**Bacillus subtilis Large ribosomal subunit protein uL24 (rplX) [P0CI78]**

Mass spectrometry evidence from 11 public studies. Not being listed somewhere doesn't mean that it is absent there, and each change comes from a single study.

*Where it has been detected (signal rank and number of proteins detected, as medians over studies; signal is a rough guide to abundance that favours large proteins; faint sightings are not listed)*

- cultured cells [rank 100 of 1600 (7 studies, 15 to 610)]
- spores [rank 310 of 1500 (2 studies, 300 to 310)]
- spores and germinating cells [rank 760 of 1500 (1 study)]

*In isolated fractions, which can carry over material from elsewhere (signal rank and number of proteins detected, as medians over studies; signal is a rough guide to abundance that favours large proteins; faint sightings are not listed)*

- cultured cells, soluble fraction [rank 73 of 1700 (1 study)]
- cultured cells, cytosol [rank 200 of 800 (1 study)]

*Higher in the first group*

- Bacillus subtilis PY79 cells with stop codons in rsbRA and rsbS and deletion of other stressosome components; 3% ethanol (60 min) vs untreated, in rsbRA/rsbS stop-codon strain: 1.6× (n=3)
- Bacillus subtilis cultures grown in LB medium at 37 °C; 15 min at 54 °C vs before heat shock, wild type: 1.9× (n=3)
- Bacillus subtilis cultures grown in LB medium at 37 °C; ymcA deletion vs wild type, before heat shock: 11× (n=3)

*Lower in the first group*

- Bacillus subtilis PY79 wild-type cells; 3% ethanol (60 min) vs untreated: 1.7× (n=3)
- Bacillus subtilis 168 cells grown in LB; transition phase vs late exponential phase, wild type: 2.1× (n=4)